# ppsA, Phosphoenolpyruvate synthase, Methanococcus maripaludis

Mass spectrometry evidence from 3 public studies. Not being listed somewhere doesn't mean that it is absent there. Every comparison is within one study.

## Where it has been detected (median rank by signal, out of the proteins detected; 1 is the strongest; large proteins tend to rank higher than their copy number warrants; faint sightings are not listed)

* cultured cells	#35 of 730 (3 studies, 25 to 120)
* cultured cells (Methanococcus maripaludis with Desulfovibrio vulgaris)	#750 of 3000 (1 study)

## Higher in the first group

* syntrophic coculture of Methanococcus maripaludis and Desulfovibrio vulgaris | HR2 coculture sample 1000 vs ancestral coculture | 2-fold (n=5)